# Proteins co-purifying with the FLAG-tagged Egr1 upstream ORF peptide in silenced mouse primary neurons

Egr1 is an immediate-early transcription factor, and its mRNA leader carries a short upstream open reading frame (uORF) whose translation rises with neuronal activity. The peptide it encodes was fused to a 3xFLAG tag, expressed in cultured mouse primary neurons, lightly cross-linked with formaldehyde and pulled down with anti-FLAG. Proteins captured with the peptide are compared with those from control anti-FLAG pull-downs. Neurons were kept silent with tetrodotoxin, which blocks action potentials.

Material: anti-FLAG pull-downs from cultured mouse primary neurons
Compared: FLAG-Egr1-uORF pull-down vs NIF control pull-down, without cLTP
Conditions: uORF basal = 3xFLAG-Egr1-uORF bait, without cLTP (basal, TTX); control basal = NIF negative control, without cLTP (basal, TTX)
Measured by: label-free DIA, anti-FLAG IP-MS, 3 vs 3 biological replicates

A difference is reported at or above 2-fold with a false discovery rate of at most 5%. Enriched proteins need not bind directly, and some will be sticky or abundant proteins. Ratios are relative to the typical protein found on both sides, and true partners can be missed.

Of 3372 proteins compared, 45 were enriched.

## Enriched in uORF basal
gene	description	fold_change	q
Acad11	Acyl-CoA dehydrogenase family member 11	21×	0.0001
Acox1	Peroxisomal acyl-coenzyme A oxidase 1	18×	0.0001
Cat	Catalase	10×	0.0008
Hsd17b4	Peroxisomal multifunctional enzyme type 2	9.2×	0.001
Crot	Peroxisomal carnitine O-octanoyltransferase	9.1×	0.0008
Mff	Mitochondrial fission factor	6.6×	0.0008
Utrn	Utrophin	6.6×	0.0008
Gnpat	Dihydroxyacetone phosphate acyltransferase	6.1×	0.001
Agps	Alkyldihydroxyacetonephosphate synthase, peroxisomal	6.1×	0.001
Rab27b	Ras-related protein Rab-27B	5.6×	0.0008
Arap2	Arf-GAP with Rho-GAP domain, ANK repeat and PH domain-containing protein 2	5.3×	0.01
Acaa1a	3-ketoacyl-CoA thiolase A, peroxisomal	5×	0.002
Scp2	Sterol carrier protein 2	4.8×	0.004
Klhl22	Kelch-like protein 22	4.5×	0.005
Amacr	Alpha-methylacyl-CoA racemase	4.5×	0.003
Pecr	Peroxisomal trans-2-enoyl-CoA reductase	4.4×	0.007
Ube3a	Ubiquitin-protein ligase E3A	4.2×	0.0008
Lonp2	Lon protease homolog 2, peroxisomal	4.1×	0.004
Cobll1	Cordon-bleu protein-like 1	4×	0.007
Palld	Palladin	3.6×	0.009
Cox6c	Cytochrome c oxidase subunit 6C	3.6×	0.04
Wdr44	WD repeat-containing protein 44	3.5×	0.001
Acot8	Acyl-coenzyme A thioesterase 8	3.5×	0.009
Ptprz1	Receptor-type tyrosine-protein phosphatase zeta	3.2×	0.009
Acbd5	Acyl-CoA-binding domain-containing protein 5	3.2×	0.01
Spag9	C-Jun-amino-terminal kinase-interacting protein 4	3.1×	0.003
Eps15	Epidermal growth factor receptor substrate 15	3.1×	0.003
Dcaf8	DDB1- and CUL4-associated factor 8	3×	0.02
Cps1	Carbamoyl-phosphate synthase [ammonia], mitochondrial	2.8×	0.009
Zdhhc13	Palmitoyltransferase ZDHHC13	2.5×	0.04
Lclat1	Lysocardiolipin acyltransferase 1	2.4×	0.01
Fer	Tyrosine-protein kinase Fer	2.4×	0.01
Pdlim5	PDZ and LIM domain protein 5	2.3×	0.008
Klhl9	Kelch-like protein 9	2.2×	0.04
Dtna	Dystrobrevin alpha	2.2×	0.03
Flnb	Filamin-B	2×	0.05

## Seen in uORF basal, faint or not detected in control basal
gene_name	protein	replicates_detected
Dmd	Dystrophin	3/3
Cnot6l	CCR4-NOT transcription complex subunit 6-like	3/3
Klhdc10	Kelch domain-containing protein 10	3/3
Pla2g4c	Cytosolic phospholipase A2 gamma	3/3
Rnpc3	RNA-binding region-containing protein 3	3/3
Decr2	Peroxisomal 2,4-dienoyl-CoA reductase [(3E)-enoyl-CoA-producing]	3/3
Klhl13	Kelch-like protein 13	3/3
Abcb1a	ATP-dependent translocase ABCB1	3/3
Hacl1	2-hydroxyacyl-CoA lyase 1	3/3

Most of the strongest co-purifying proteins are peroxisomal: matrix enzymes of fatty acid beta-oxidation and ether-lipid synthesis (Acox1, Hsd17b4, Crot, Acaa1a, Amacr, Pecr, Gnpat, Agps), catalase, the peroxisomal protease Lonp2, and the membrane proteins Acbd5 and Mff. This fits the peroxisomal targeting signal at the peptide's C-terminus. Because the peptide was overexpressed and cross-linked, some of these proteins may have come down as pieces of whole peroxisomes rather than through direct binding.